fliE (Flagellar hook-basal body complex protein FliE), Helicobacter pylori

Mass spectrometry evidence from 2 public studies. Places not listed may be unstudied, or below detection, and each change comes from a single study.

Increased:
  trypsin shaving vs no trypsin, 20 min, unfixed cells — shaving supernatant of live Helicobacter pylori strain J99 cells — 2.6-fold (n=4)
  trypsin shaving vs no trypsin, 30 min, PFA-fixed cells — shaving supernatant of live Helicobacter pylori strain J99 cells — 1.6-fold (n=4)

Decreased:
  luteolin (32 ug/ml, 24 h) vs DMSO — Helicobacter pylori ATCC 43504 cultures — 1.6-fold (n=3)